== Nitrososphaera viennensis Stomatin-like protein (NVIE_014050) [A0A060HG84] ==

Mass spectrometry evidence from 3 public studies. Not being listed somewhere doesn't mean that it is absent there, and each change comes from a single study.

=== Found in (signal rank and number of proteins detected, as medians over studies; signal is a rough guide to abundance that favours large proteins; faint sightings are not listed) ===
• cultured cells | rank 220 of 1100 (2 studies, 210 to 230)

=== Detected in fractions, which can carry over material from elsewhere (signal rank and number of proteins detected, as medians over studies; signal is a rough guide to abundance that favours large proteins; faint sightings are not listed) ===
• cultured cells, membranes | rank 78 of 530 (1 study)

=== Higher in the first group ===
• Nitrososphaera viennensis strain EN76 cultures; 0 mM vs 0.25 mM inorganic carbon, with pyruvate: 1.7-fold (n=5)